# HBB (Hemoglobin subunit beta) in Canis lupus

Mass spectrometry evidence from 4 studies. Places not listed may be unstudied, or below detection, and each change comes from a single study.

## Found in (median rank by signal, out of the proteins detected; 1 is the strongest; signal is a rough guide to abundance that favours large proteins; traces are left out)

blood plasma; #9 of 220 (1 study)
mammary gland stroma; #8 of 160 (1 study)
cerebrospinal fluid; #150 of 1000 (1 study)

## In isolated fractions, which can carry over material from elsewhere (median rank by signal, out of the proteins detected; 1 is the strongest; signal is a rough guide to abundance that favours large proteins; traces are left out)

cerebrospinal fluid, extracellular vesicles; #120 of 1300 (1 study)
cerebrospinal fluid, SEC fraction 5; #150 of 1200 (1 study)
cerebrospinal fluid, SEC fraction 4; #150 of 1100 (1 study)
cerebrospinal fluid, depleted of abundant proteins; #190 of 1100 (1 study)

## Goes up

serum of domestic dogs | complicated babesiosis vs healthy | 2.3x (n=14)

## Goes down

laser-capture microdissected stroma of canine simple mammary carcinoma tissue | cancer-associated stroma vs matched normal stroma | 4.3x (n=14)